MDH2 Malate dehydrogenase, Equus caballus [F6TYW4]

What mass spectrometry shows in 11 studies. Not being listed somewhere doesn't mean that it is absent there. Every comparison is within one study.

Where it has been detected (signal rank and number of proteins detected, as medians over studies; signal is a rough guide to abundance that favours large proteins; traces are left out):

- left ventricle [#18 of 3600 (2 studies, 9 to 26)]
- right atrium [#20 of 3900 (2 studies, 13 to 27)]
- right ventricle [#26 of 4600 (1 study)]
- left atrium [#27 of 3100 (3 studies, 10 to 27)]
- sperm [#9 of 190 (2 studies, 7 to 11)]
- yolk sac fluid [#29 of 660 (1 study)]
- common digital extensor tendon [#100 of 3800 (1 study)]
- superficial digital flexor tendon [#110 of 4600 (1 study)]
- myofibroblasts [#120 of 3200 (1 study)]
- deep digital flexor tendon [#140 of 3900 (1 study)]
- endometrium [#100 of 2000 (1 study)]
- dental pulp [#77 of 880 (1 study)]
- articular cartilage [#280 of 3000 (1 study)]
- uterine fluid [#240 of 360 (1 study)]